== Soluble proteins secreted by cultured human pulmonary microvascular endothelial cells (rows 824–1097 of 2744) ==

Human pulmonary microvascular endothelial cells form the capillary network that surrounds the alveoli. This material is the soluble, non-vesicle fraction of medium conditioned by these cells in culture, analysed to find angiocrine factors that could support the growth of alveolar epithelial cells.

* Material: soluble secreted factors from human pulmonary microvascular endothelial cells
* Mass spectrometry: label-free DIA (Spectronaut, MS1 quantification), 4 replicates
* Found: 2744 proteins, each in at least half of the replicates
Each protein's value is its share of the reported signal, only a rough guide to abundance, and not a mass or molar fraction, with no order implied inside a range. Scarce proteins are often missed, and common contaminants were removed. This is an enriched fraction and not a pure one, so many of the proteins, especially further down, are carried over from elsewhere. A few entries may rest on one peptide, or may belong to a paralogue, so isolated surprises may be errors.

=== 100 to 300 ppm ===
Gene	Accession	Protein name	Known location
ABAT	P80404	4-aminobutyrate aminotransferase, mitochondrial	mitochondrion
ACAN	P16112	Aggrecan core protein	secreted and extracellular space
ACAT1	P24752	Acetyl-CoA acetyltransferase, mitochondrial	mitochondrion
ACOT7	O00154	Cytosolic acyl coenzyme A thioester hydrolase	cytoplasm and cytosol
ADGRL2	O95490	Adhesion G protein-coupled receptor L2	postsynaptic cell membrane
AEBP1	Q8IUX7	Adipocyte enhancer-binding protein 1	secreted and cytoplasm
AGL	P35573	Glycogen debranching enzyme	cytoplasm
AHSA1	O95433	Activator of 90 kDa heat shock protein ATPase homolog 1	cytoplasm and cytosol
ALAD	P13716	Delta-aminolevulinic acid dehydratase	cytoplasm and cytosol
ALDH5A1	P51649	Succinate-semialdehyde dehydrogenase, mitochondrial	mitochondrion
AMY1B/AMY1C/AMY1A/…	P0DTE7	Alpha-amylase 1B	secreted
ANGPTL2	Q9UKU9	Angiopoietin-related protein 2	secreted
AP1B1	Q10567	AP-1 complex subunit beta-1	Golgi and cytoplasmic vesicle
AP1S2	P56377	AP-1 complex subunit sigma-2	Golgi and cytoplasmic vesicle membrane
ARF4	P18085	ADP-ribosylation factor 4	Golgi and membrane
ARPC1B	O15143	Actin-related protein 2/3 complex subunit 1B	cytoplasm and cytoskeleton
ARPC5	O15511	Actin-related protein 2/3 complex subunit 5	cytoplasm and cytoskeleton
ASAH1	Q13510	Acid ceramidase	lysosome and secreted
ATP6V1B2	P21281	V-type proton ATPase subunit B, brain isoform	apical cell membrane and melanosome
ATP6V1H	Q9UI12	V-type proton ATPase subunit H	cytoplasmic vesicle and clathrin-coated vesicle membrane
B2M	P61769	Beta-2-microglobulin	secreted and cell surface
BDH2	Q9BUT1	Dehydrogenase/reductase SDR family member 6	cytoplasm
BIN1	O00499	Myc box-dependent-interacting protein 1	nucleus and cytoplasm
BLVRA	P53004	Biliverdin reductase A	cytoplasm and cytosol
BRCC3	P46736	Lys-63-specific deubiquitinase BRCC36	nucleus and cytoplasm
C1QTNF5	Q9BXJ0	Complement C1q tumor necrosis factor-related protein 5	secreted
CAPZA1	P52907	F-actin-capping protein subunit alpha-1	cytoplasm and cytoskeleton
CASK	O14936	Peripheral plasma membrane protein CASK	nucleus and cytoplasm
CAVIN1	Q6NZI2	Caveolae-associated protein 1	membrane and caveola
CDC42	P60953	Cell division control protein 42 homolog	cell membrane and cytoplasm
CDH5	P33151	Cadherin-5	cell junction and adherens junction
CHMP1B	Q7LBR1	Charged multivesicular body protein 1b	cytoplasm and cytosol
CHORDC1	Q9UHD1	Cysteine and histidine-rich domain-containing protein 1	
CLEC14A	Q86T13	C-type lectin domain family 14 member A	membrane
CLEC3B	P05452	Tetranectin	secreted
CLN5	O75503	Bis(monoacylglycero)phosphate synthase CLN5	lysosome and membrane
COL2A1	P02458	Collagen alpha-1(II) chain	secreted and extracellular space
COL4A1	P02462	Collagen alpha-1(IV) chain	secreted and extracellular space
COPA	P53621	Coatomer subunit alpha	cytoplasm and Golgi
COPS7A	Q9UBW8	COP9 signalosome complex subunit 7a	cytoplasm and nucleus
CORO1A	P31146	Coronin-1A	cytoplasm and cytoskeleton
CORO1B	Q9BR76	Coronin-1B	cytoplasm and cytoskeleton
CPE	P16870	Carboxypeptidase E	cytoplasmic vesicle and secretory vesicle
CPZ	Q66K79	Carboxypeptidase Z	secreted and extracellular space
CSNK1A1	P48729	Casein kinase I isoform alpha	cytoplasm and cytoskeleton
CST3	P01034	Cystatin-C	secreted
CSTB	P04080	Cystatin-B	cytoplasm and nucleus
CTBS	Q01459	Di-N-acetylchitobiase	lysosome
CTNNA1	P35221	Catenin alpha-1	cytoplasm and cytoskeleton
CTNNB1	P35222	Catenin beta-1	cytoplasm and nucleus
CTSA	P10619	Lysosomal protective protein	lysosome
CTSL	P07711	Procathepsin L	lysosome and apical cell membrane
CUL2	Q13617	Cullin-2	nucleus
CYRIB	Q9NUQ9	CYFIP-related Rac1 interactor B	membrane and mitochondrion
DARS1	P14868	Aspartate--tRNA ligase, cytoplasmic	cytoplasm and cytosol
DCBLD2	Q96PD2	Discoidin, CUB and LCCL domain-containing protein 2	membrane
DCK	P27707	Deoxycytidine kinase	nucleus
DCPS	Q96C86	m7GpppX diphosphatase	cytoplasm and nucleus
DDT	P30046	D-dopachrome decarboxylase	cytoplasm
DDX39B	Q13838	Spliceosome RNA helicase DDX39B	nucleus and cytoplasm
DKK1	O94907	Dickkopf-related protein 1	secreted
DLAT	P10515	Dihydrolipoyllysine-residue acetyltransferase component of pyruvate dehydrogenase complex, mitochondrial	mitochondrion
DNAJA3	Q96EY1	DnaJ homolog subfamily A member 3, mitochondrial	mitochondrion and cytoplasm
DNM1L	O00429	Dynamin-1-like protein	cytoplasm and cytosol
DNM2	P50570	Dynamin-2	cytoplasm and cytoskeleton
DPP4	P27487	Dipeptidyl peptidase 4	secreted and cell membrane
DPP9	Q86TI2	Dipeptidyl peptidase 9	cytoplasm and cytosol
DRAP1	Q14919	Dr1-associated corepressor	nucleus
DYNC1I2	Q13409	Cytoplasmic dynein 1 intermediate chain 2	cytoplasm and cytoskeleton
DYNC1LI1	Q9Y6G9	Cytoplasmic dynein 1 light intermediate chain 1	cytoplasm and chromosome
ECI1	P42126	Enoyl-CoA delta isomerase 1, mitochondrial	mitochondrion
EEA1	Q15075	Early endosome antigen 1	cytoplasm and early endosome membrane
EEF1B2	P24534	Elongation factor 1-beta	
EIF2S2	P20042	Eukaryotic translation initiation factor 2 subunit 2	cytoplasm and cytosol
EIF3E	P60228	Eukaryotic translation initiation factor 3 subunit E	cytoplasm and nucleus
EIF3K	Q9UBQ5	Eukaryotic translation initiation factor 3 subunit K	nucleus and cytoplasm
EIF3M	Q7L2H7	Eukaryotic translation initiation factor 3 subunit M	cytoplasm
EIF4E	P06730	Eukaryotic translation initiation factor 4E	cytoplasm and p-body
EIF5	P55010	Eukaryotic translation initiation factor 5	cytoplasm
EIF5A	P63241	Eukaryotic translation initiation factor 5A-1	cytoplasm and nucleus
ELOB	Q15370	Elongin-B	nucleus
EML2	O95834	Echinoderm microtubule-associated protein-like 2	cytoplasm and cytoskeleton
ERH	P84090	Enhancer of rudimentary homolog	nucleus
ERP29	P30040	Endoplasmic reticulum resident protein 29	endoplasmic reticulum and melanosome
ESD	P10768	S-formylglutathione hydrolase	cytoplasm and cytoplasmic vesicle
FARSB	Q9NSD9	Phenylalanine--tRNA ligase beta subunit	cytoplasm
FAT4	Q6V0I7	Protocadherin Fat 4	membrane
G6PD	P11413	Glucose-6-phosphate 1-dehydrogenase	cytoplasm and cytosol
GALC	P54803	Galactocerebrosidase	lysosome
GCLC	P48506	Glutamate--cysteine ligase catalytic subunit	
GGCT	O75223	Gamma-glutamylcyclotransferase	
GLB1	P16278	Beta-galactosidase	lysosome and cytoplasm
GLOD4	Q9HC38	Glyoxalase domain-containing protein 4	mitochondrion
GM2A	P17900	Ganglioside GM2 activator	lysosome
GMPPB	Q9Y5P6	Mannose-1-phosphate guanylyltransferase catalytic subunit beta	cytoplasm
GNB1	P62873	Guanine nucleotide-binding protein G(I)/G(S)/G(T) subunit beta-1	
GNPTG	Q9UJJ9	N-acetylglucosamine-1-phosphotransferase subunit gamma	secreted and Golgi
GPM6A	P51674	Neuronal membrane glycoprotein M6-a	cell membrane and cell projection
GRHPR	Q9UBQ7	Glyoxylate reductase/hydroxypyruvate reductase	
GSPT1	P15170	Eukaryotic peptide chain release factor GTP-binding subunit ERF3A	
GSTM1	P09488	Glutathione S-transferase Mu 1	cytoplasm
HABP2	Q14520	Factor VII-activating protease	secreted
HAT1	O14929	Histone acetyltransferase type B catalytic subunit	nucleus and mitochondrion
HMBS	P08397	Porphobilinogen deaminase	cytoplasm and cytosol
HNRNPA1	P09651	Heterogeneous nuclear ribonucleoprotein A1	nucleus and cytoplasm
HNRNPDL	O14979	Heterogeneous nuclear ribonucleoprotein D-like	nucleus and cytoplasm
HSD17B10	Q99714	3-hydroxyacyl-CoA dehydrogenase type-2	mitochondrion
IDE	P14735	Insulin-degrading enzyme	cytoplasm and cytosol
IGFBP3	P17936	Insulin-like growth factor-binding protein 3	secreted and nucleus
IGFBP4	P22692	Insulin-like growth factor-binding protein 4	secreted
IGFBP6	P24592	Insulin-like growth factor-binding protein 6	secreted
INA	Q16352	Alpha-internexin	
INF2	Q27J81	Inverted formin-2	cytoplasm and perinuclear region
ITGAV	P06756	Integrin alpha-V	cell membrane and cell junction
KHDRBS1	Q07666	KH domain-containing, RNA-binding, signal transduction-associated protein 1	nucleus and cytoplasm
KTN1	Q86UP2	Kinectin	endoplasmic reticulum
LHPP	Q9H008	Phospholysine phosphohistidine inorganic pyrophosphate phosphatase	cytoplasm and nucleus
LNPEP	Q9UIQ6	Leucyl-cystinyl aminopeptidase	cell membrane and secreted
LTBP3	Q9NS15	Latent-transforming growth factor beta-binding protein 3	secreted and extracellular space
MAP2K1	Q02750	Dual specificity mitogen-activated protein kinase kinase 1	cytoplasm and cytoskeleton
MAP4	P27816	Microtubule-associated protein 4	cytoplasm and cytoskeleton
MAPRE2	Q15555	Microtubule-associated protein RP/EB family member 2	cytoplasm and cytoskeleton
MTHFD1	P11586	C-1-tetrahydrofolate synthase, cytoplasmic	cytoplasm
MX1	P20591	Interferon-induced GTP-binding protein Mx1	cytoplasm and endoplasmic reticulum
NAE1	Q13564	NEDD8-activating enzyme E1 regulatory subunit	cell membrane
NAP1L1	P55209	Nucleosome assembly protein 1-like 1	nucleus and melanosome
NCAM2	O15394	Neural cell adhesion molecule 2	cell membrane
NCDN	Q9UBB6	Neurochondrin	cytoplasm and cytosol
NLGN2	Q8NFZ4	Neuroligin-2	cell membrane and postsynaptic cell membrane
NPC2	P61916	NPC intracellular cholesterol transporter 2	secreted and endoplasmic reticulum
NRCAM	Q92823	Neuronal cell adhesion molecule	cell membrane and cell projection
NRXN3	Q9Y4C0	Neurexin-3	presynaptic cell membrane
NT5C2	P49902	Cytosolic purine 5'-nucleotidase	cytoplasm and cytosol
NUDT5	Q9UKK9	ADP-sugar pyrophosphatase	nucleus
NUMA1	Q14980	Nuclear mitotic apparatus protein 1	nucleus and nucleoplasm
NUP214	P35658	Nuclear pore complex protein Nup214	nucleus and nuclear pore complex
NUP98	P52948	Nuclear pore complex protein Nup98-Nup96	nucleus and nuclear pore complex
NXPE3	Q969Y0	NXPE family member 3	secreted
OSBP	P22059	Oxysterol-binding protein 1	cytoplasm and cytosol
P3H1	Q32P28	Prolyl 3-hydroxylase 1	endoplasmic reticulum and secreted
PACSIN1	Q9BY11	Protein kinase C and casein kinase substrate in neurons protein 1	cytoplasm and cell projection
PARP1	P09874	Poly [ADP-ribose] polymerase 1	chromosome and nucleus
PBDC1	Q9BVG4	Protein PBDC1	
PCDHGA12/PCDHGB6/PCDHGB3/…	O60330	Protocadherin gamma-A12	cell membrane
PCMT1	P22061	Protein-L-isoaspartate(D-aspartate) O-methyltransferase	cytoplasm and cytosol
PDXP	Q96GD0	Chronophin	cytoplasm and cytosol
PEA15	Q15121	Astrocytic phosphoprotein PEA-15	cytoplasm
PFKL	P17858	ATP-dependent 6-phosphofructokinase, liver type	cytoplasm
PGLYRP2	Q96PD5	N-acetylmuramoyl-L-alanine amidase	secreted and membrane
PGM2	Q96G03	Phosphopentomutase	cytoplasm and cytosol
PGP	A6NDG6	Glycerol-3-phosphate phosphatase	
PIP4K2B	P78356	Phosphatidylinositol 5-phosphate 4-kinase type-2 beta	endoplasmic reticulum and cell membrane
PLA2G15	Q8NCC3	Lysosomal phospholipase A and acyltransferase	lysosome and secreted
PLCB1	Q9NQ66	1-phosphatidylinositol 4,5-bisphosphate phosphodiesterase beta-1	nucleus and cytoplasm
PLCH1	Q4KWH8	1-phosphatidylinositol 4,5-bisphosphate phosphodiesterase eta-1	cytoplasm and membrane
PLOD3	O60568	Multifunctional procollagen lysine hydroxylase and glycosyltransferase LH3	rough endoplasmic reticulum and endoplasmic reticulum
PLSCR1	O15162	Phospholipid scramblase 1	cell membrane and nucleus
PMP2	P02689	Myelin P2 protein	cytoplasm
PPA1	Q15181	Inorganic pyrophosphatase	cytoplasm
PPP1CB	P62140	Serine/threonine-protein phosphatase PP1-beta catalytic subunit	cytoplasm and nucleus
PPP1CC	P36873	Serine/threonine-protein phosphatase PP1-gamma catalytic subunit	cytoplasm and nucleus
PPP2R2A	P63151	Serine/threonine-protein phosphatase 2A 55 kDa regulatory subunit B alpha isoform	
PPP5C	P53041	Serine/threonine-protein phosphatase 5	nucleus and cytoplasm
PPP6R3	Q5H9R7	Serine/threonine-protein phosphatase 6 regulatory subunit 3	cytoplasm and nucleus
PRDX3	P30048	Thioredoxin-dependent peroxide reductase, mitochondrial	mitochondrion and cytoplasm
PREP	P48147	Prolyl endopeptidase	cytoplasm
PRKAR2B	P31323	cAMP-dependent protein kinase type II-beta regulatory subunit	cytoplasm and cell membrane
PRPF19	Q9UMS4	Pre-mRNA-processing factor 19	nucleus and nucleoplasm
PSMC1	P62191	26S proteasome regulatory subunit 4	cytoplasm and nucleus
PSMD11	O00231	26S proteasome non-ATPase regulatory subunit 11	nucleus and cytoplasm
PSMD14	O00487	26S proteasome non-ATPase regulatory subunit 14	
PSMD7	P51665	26S proteasome non-ATPase regulatory subunit 7	
PTBP1	P26599	Polypyrimidine tract-binding protein 1	nucleus
PTGES3	Q15185	Prostaglandin E synthase 3	cytoplasm
PTPN11	Q06124	Tyrosine-protein phosphatase non-receptor type 11	cytoplasm and nucleus
PURB	Q96QR8	Transcriptional regulator protein Pur-beta	nucleus
RAB32	Q13637	Ras-related protein Rab-32	mitochondrion and cytoplasmic vesicle
RABGGTA	Q92696	Geranylgeranyl transferase type-2 subunit alpha	
RABGGTB	P53611	Geranylgeranyl transferase type-2 subunit beta	
RAC1	P63000	Ras-related C3 botulinum toxin substrate 1	cell membrane and melanosome
RANBP1	P43487	Ran-specific GTPase-activating protein	
RAP1A	P62834	Ras-related protein Rap-1A	cell membrane and cytoplasm
RBM8A	Q9Y5S9	RNA-binding protein 8A	nucleus and cytoplasm
RCC2	Q9P258	Protein RCC2	nucleus and nucleolus
RECQL	P46063	ATP-dependent DNA helicase Q1	nucleus
RNH1	P13489	Ribonuclease inhibitor	cytoplasm and nucleus
RNPEP	Q9H4A4	Aminopeptidase B	secreted
RPL18	Q07020	Large ribosomal subunit protein eL18	cytoplasm and cytosol
RPL19	P84098	Large ribosomal subunit protein eL19	cytoplasm
RPL23A	P62750	Large ribosomal subunit protein uL23	cytoplasm and nucleus
RPS14	P62263	Small ribosomal subunit protein uS11	cytoplasm and nucleus
RPS17	P08708	Small ribosomal subunit protein eS17	cytoplasm and nucleus
RPS4X	P62701	Small ribosomal subunit protein eS4, X isoform	cytoplasm and nucleus
RSU1	Q15404	Ras suppressor protein 1	
RTN4	Q9NQC3	Reticulon-4	endoplasmic reticulum and cell membrane
RUVBL1	Q9Y265	RuvB-like 1	nucleus and nucleoplasm
S100A11	P31949	Protein S100-A11	cytoplasm and nucleus
S100A16	Q96FQ6	Protein S100-A16	nucleus and nucleolus
SART3	Q15020	Spliceosome associated factor 3, U4/U6 recycling protein	nucleus and nucleoplasm
SEC24C	P53992	Protein transport protein Sec24C	cytoplasmic vesicle and copii-coated vesicle membrane
SEPTIN6	Q14141	Septin-6	cytoplasm and cytoskeleton
SEPTIN8	Q92599	Septin-8	cytoplasm and cytoskeleton
SERPINB9	P50453	Serpin B9	cytoplasm
SERPINI1	Q99574	Neuroserpin	secreted and cytoplasmic vesicle
SHMT2	P34897	Serine hydroxymethyltransferase, mitochondrial	mitochondrion and cytoplasm
SKP1	P63208	S-phase kinase-associated protein 1	
SLC30A3	Q99726	Probable proton-coupled zinc antiporter SLC30A3	cytoplasmic vesicle and secretory vesicle
SLC3A2	P08195	Amino acid transporter heavy chain SLC3A2	apical cell membrane and cell membrane
SLITRK6	Q9H5Y7	SLIT and NTRK-like protein 6	cell membrane
SNRNP70	P08621	U1 small nuclear ribonucleoprotein 70 kDa	nucleus and nucleoplasm
SNX1	Q13596	Sorting nexin-1	endosome membrane and Golgi
SNX2	O60749	Sorting nexin-2	early endosome membrane and cell projection
SORD	Q00796	Sorbitol dehydrogenase	mitochondrion and cell projection
SSBP1	Q04837	Single-stranded DNA-binding protein, mitochondrial	mitochondrion
STMN1	P16949	Stathmin	cytoplasm and cytoskeleton
STRAP	Q9Y3F4	Serine-threonine kinase receptor-associated protein	cytoplasm and nucleus
SVEP1	Q4LDE5	Sushi, von Willebrand factor type A, EGF and pentraxin domain-containing protein 1	secreted and nucleus
THUMPD1	Q9NXG2	THUMP domain-containing protein 1	
THYN1	Q9P016	Thymocyte nuclear protein 1	nucleus
TINAGL1	Q9GZM7	Tubulointerstitial nephritis antigen-like	secreted
TMEM132A	Q24JP5	Transmembrane protein 132A	Golgi and endoplasmic reticulum
TNPO1	Q92973	Transportin-1	cytoplasm and nucleus
TPR	P12270	Nucleoprotein TPR	nucleus and nuclear pore complex
TPT1	P13693	Translationally-controlled tumor protein	cytoplasm
TRIP10	Q15642	Cdc42-interacting protein 4	cytoplasm and cytoskeleton
TXNDC12	O95881	Thioredoxin domain-containing protein 12	endoplasmic reticulum
UBE2M	P61081	NEDD8-conjugating enzyme Ubc12	
UBLCP1	Q8WVY7	Ubiquitin-like domain-containing CTD phosphatase 1	nucleus
UGGT2	Q9NYU1	UDP-glucose:glycoprotein glucosyltransferase 2	endoplasmic reticulum
USO1	O60763	General vesicular transport factor p115	cytoplasm and cytosol
USP7	Q93009	Ubiquitin carboxyl-terminal hydrolase 7	nucleus and cytoplasm
ZNF207	O43670	BUB3-interacting and GLEBS motif-containing protein ZNF207	nucleus and chromosome

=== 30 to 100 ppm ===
Gene	Accession	Protein	Known location
AIMP1	Q12904	Aminoacyl tRNA synthase complex-interacting multifunctional protein 1	nucleus and cytoplasm
AP3D1	O14617	AP-3 complex subunit delta-1	cytoplasm and Golgi
ARHGAP1	Q07960	Rho GTPase-activating protein 1	cytoplasm
ATIC	P31939	Bifunctional purine biosynthesis protein ATIC	cytoplasm and cytosol
BASP1	P80723	Brain acid soluble protein 1	cell membrane and cell projection
CD63	P08962	CD63 antigen	cell membrane and lysosome
CEMIP2	Q9UHN6	Cell surface hyaluronidase CEMIP2	cell membrane
CFH	P08603	Complement factor H	secreted
CHL1	O00533	Neural cell adhesion molecule L1-like protein	cell membrane and secreted
CNRIP1	Q96F85	CB1 cannabinoid receptor-interacting protein 1	
COL6A3	P12111	Collagen alpha-3(VI) chain	secreted and extracellular space
CPNE8	Q86YQ8	Copine-8	
CSNK2B	P67870	Casein kinase II subunit beta	nucleus
DBN1	Q16643	Drebrin	cytoplasm and cell projection
EIF2A	Q9BY44	Eukaryotic translation initiation factor 2A	
EIF3H	O15372	Eukaryotic translation initiation factor 3 subunit H	cytoplasm
EPB41L2	O43491	Band 4.1-like protein 2	cytoplasm and cytoskeleton
G3BP2	Q9UN86	Ras GTPase-activating protein-binding protein 2	cytoplasm and stress granule
HMGB3	O15347	High mobility group protein B3	nucleus and chromosome
HNRNPD	Q14103	Heterogeneous nuclear ribonucleoprotein D0	nucleus and cytoplasm
ITPA	Q9BY32	Inosine triphosphate pyrophosphatase	cytoplasm
JUP	P14923	Junction plakoglobin	cell junction and adherens junction
LAMB2	P55268	Laminin subunit beta-2	secreted and extracellular space
LSM3	P62310	U6 snRNA-associated Sm-like protein LSm3	nucleus
NUDT3	O95989	Diphosphoinositol polyphosphate phosphohydrolase 1	cytoplasm and nucleus
PCOLCE2	Q9UKZ9	Procollagen C-endopeptidase enhancer 2	secreted
PLD3	Q8IV08	5'-3' exonuclease PLD3	endoplasmic reticulum and lysosome
PPP3R1	P63098	Calcineurin subunit B type 1	cytoplasm and cytosol
PRPF8	Q6P2Q9	Pre-mRNA-processing-splicing factor 8	nucleus
PSMC5	P62195	26S proteasome regulatory subunit 8	cytoplasm and nucleus
QARS1	P47897	Glutamine--tRNA ligase	cytoplasm and cytosol
RPS15A	P62244	Small ribosomal subunit protein uS8	cytoplasm and nucleus
RRP9	O43818	U3 small nucleolar RNA-interacting protein 2	nucleus and nucleolus
RUVBL2	Q9Y230	RuvB-like 2	nucleus and nucleoplasm
SNRNP200	O75643	U5 small nuclear ribonucleoprotein 200 kDa helicase	nucleus
TFPI2	P48307	Tissue factor pathway inhibitor 2	secreted
TIPRL	O75663	TIP41-like protein	cytoplasm
TMED1	Q13445	Transmembrane emp24 domain-containing protein 1	cell membrane and endoplasmic reticulum
TUBB2B	Q9BVA1	Tubulin beta-2B chain	cytoplasm and cytoskeleton
UBE2K	P61086	Ubiquitin-conjugating enzyme E2 K	cytoplasm
WDR5	P61964	WD repeat-containing protein 5	nucleus
XPO7	Q9UIA9	Exportin-7	cytoplasm and nucleus